Chlorocebus sabaeus A0A0D9R800, Ig-like domain-containing protein

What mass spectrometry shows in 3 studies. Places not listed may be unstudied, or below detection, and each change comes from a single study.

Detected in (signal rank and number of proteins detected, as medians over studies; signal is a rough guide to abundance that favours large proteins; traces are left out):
- COS-7 cells; no. 1200 of 7900 (1 study)
- Vero E6 cells; no. 1900 of 5100 (2 studies, 1800 to 2000)
- Vero E6 cells (Chlorocebus sabaeus with Severe acute respiratory syndrome coronavirus 2); no. 2700 of 5200 (2 studies)

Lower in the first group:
- Vero E6 African green monkey kidney cells | SARS-CoV-2 infection (24 h) vs mock | 1.3x (n=3)